== E3 ubiquitin-protein ligase JMJ24 (JMJ24) in Arabidopsis thaliana ==

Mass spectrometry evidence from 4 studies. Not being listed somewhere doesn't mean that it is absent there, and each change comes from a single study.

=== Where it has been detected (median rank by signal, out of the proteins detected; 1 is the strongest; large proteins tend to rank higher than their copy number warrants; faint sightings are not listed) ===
whole plant [no. 5600 of 10000 (1 study)]

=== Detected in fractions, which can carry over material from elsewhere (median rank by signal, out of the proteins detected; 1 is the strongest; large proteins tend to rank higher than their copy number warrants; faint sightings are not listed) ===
leaf nuclei, nuclear extract [no. 460 of 1600 (1 study)]

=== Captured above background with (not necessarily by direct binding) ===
VRN1-FLAG line #37 IP vs IP in wild type without the transgene [anti-FLAG immunoprecipitates from crosslinked nuclei of Arabidopsis thaliana seedlings]: 4.6-fold (n=2)
CHR4 pull-down vs YFP alone [GFP-trap pull-downs from nuclei of Arabidopsis thaliana shoot tissue]: 12-fold (n=3)
AP1 pull-down vs YFP alone [GFP-trap pull-downs from nuclei of Arabidopsis thaliana shoot tissue]: 37-fold (n=3)